At1g20760, Calcium-binding EF hand family protein in Arabidopsis thaliana

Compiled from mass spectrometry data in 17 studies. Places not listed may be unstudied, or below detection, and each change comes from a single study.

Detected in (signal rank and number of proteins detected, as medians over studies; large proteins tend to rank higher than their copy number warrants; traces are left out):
- whole plant [rank 2400 of 7700 (2 studies, 1500 to 3300)]
- root [rank 2400 of 7800 (2 studies, 1600 to 3200)]
- leaf [rank 2100 of 3600 (2 studies, 1600 to 2700)]
- seedling [rank 2700 of 5600 (4 studies, 1300 to 3100)]

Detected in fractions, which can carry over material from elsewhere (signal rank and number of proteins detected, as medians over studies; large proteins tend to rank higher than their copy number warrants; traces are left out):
- cultured cells, clathrin-coated vesicles [rank 530 of 3400 (1 study)]

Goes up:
- pNHP1 line vs wild type [leaves of 28-day-old Arabidopsis thaliana plants]: 2.7× (n=3)
- pNHP2 line vs wild type [leaves of 28-day-old Arabidopsis thaliana plants]: 3.8× (n=3)
- nitrogen starvation vs control with nitrogen [Arabidopsis thaliana Col-0 plants]: 1.9× (n=4)
- nitrogen starvation vs control with nitrogen, in atg5 knockout [Arabidopsis thaliana plants]: 2.5× (n=4)
- nitrogen starvation vs control with nitrogen, in atg7 knockout [Arabidopsis thaliana plants]: 1.9× (n=4)
- nitrogen starvation vs control with nitrogen, in atg8 nine-gene mutant [Arabidopsis thaliana plants]: 3.4× (n=4)

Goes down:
- 72 h white light vs 0 h (etiolated) [whole seedlings of Arabidopsis thaliana Col-0 grown 3 days in the dark]: 1.6× (n=3)
- 96 h white light vs 0 h (etiolated) [whole seedlings of Arabidopsis thaliana Col-0 grown 3 days in the dark]: 1.5× (n=3)
- carbon starvation vs control with carbon, in atg7 knockout [Arabidopsis thaliana plants]: 2× (n=4)
- carbon starvation vs control with carbon, in atg8 nine-gene mutant [Arabidopsis thaliana plants]: 1.8× (n=4)

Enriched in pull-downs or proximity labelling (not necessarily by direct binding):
- MKK1-TurboID pull-down vs TurboID alone [streptavidin-enriched biotinylated proteins from aerial parts of estradiol-induced transgenic Arabidopsis thaliana plants]: 4.2× (n=3)
- TPLATE-GFP pull-down vs Col-0 control [anti-GFP pull-downs from 4-day-old Arabidopsis thaliana seedlings]: quantified only in TPLATE-GFP (n=3)
- TML-GFP pull-down vs Col-0 control pull-down [anti-GFP pull-downs from 5-day-old Arabidopsis thaliana seedlings]: 1300× (n=3)
- TML-AP-2μ-linker-GFP pull-down vs Col-0 control pull-down [anti-GFP pull-downs from 5-day-old Arabidopsis thaliana seedlings]: 1000× (n=3)
- TurboID-YFP-LTI6b pull-down vs no-bait background control, in Col-0 [streptavidin pull-downs from 5-day-old Arabidopsis thaliana whole seedlings]: quantified only in Col-0 LTI6b bait (n=3)
- TurboID-YFP-LTI6b pull-down vs no-bait background control, in cesa3je5 [streptavidin pull-downs from 5-day-old Arabidopsis thaliana whole seedlings]: quantified only in je5 LTI6b bait (n=3)
- TurboID-YFP-LTI6b pull-down vs untagged Col-0 background [streptavidin pull-downs from biotin-treated Col-0 seedlings expressing TurboID-YFP-LTI6b vs streptavidin pull-downs from biotin-treated Col-0 seedlings without TurboID construct]: quantified only in LTI6b in Col-0 (n=3)
- TurboID-YFP-LTI6b pull-down vs untagged rhm1-1 background [streptavidin pull-downs from biotin-treated rhm1-1 mutant seedlings expressing TurboID-YFP-LTI6b vs streptavidin pull-downs from biotin-treated rhm1-1 mutant seedlings without TurboID construct]: quantified only in LTI6b in rhm1-1 (n=3)
- TurboID-YFP-REM1.2 vs Col-0 without TurboID, both in control medium [streptavidin pull-downs of biotinylated proteins from five-day-old Arabidopsis thaliana seedlings]: quantified only in REM1.2 control (n=3)

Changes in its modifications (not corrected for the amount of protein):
- S859 phosphorylation (AT1G20760): phosphate vs phosphate-starved [Arabidopsis thaliana suspension cell cultures]: 2.7× higher (n=4)
- S859 phosphorylation (AT1G20760): phosphite vs phosphate-starved [Arabidopsis thaliana suspension cell cultures]: 3.1× higher (n=3)
- S866 phosphorylation (AT1G20760): phosphite vs phosphate-starved [Arabidopsis thaliana suspension cell cultures]: 9.6× higher (n=3)
- S886 phosphorylation (AT1G20760): phosphate vs phosphate-starved [Arabidopsis thaliana suspension cell cultures]: 4.7× higher (n=4)
- S939 and/or S942 phosphorylation (AT1G20760): phosphate vs phosphate-starved [Arabidopsis thaliana suspension cell cultures]: 13× higher (n=4)
- T767 phosphorylation (AT1G20760): phosphate vs phosphate-starved [Arabidopsis thaliana suspension cell cultures]: 2.9× lower (n=4)
- T870 phosphorylation (AT1G20760): phosphate vs phosphate-starved [Arabidopsis thaliana suspension cell cultures]: 2.6× higher (n=4)
- T870 phosphorylation (AT1G20760): phosphite vs phosphate-starved [Arabidopsis thaliana suspension cell cultures]: 3.5× higher (n=3)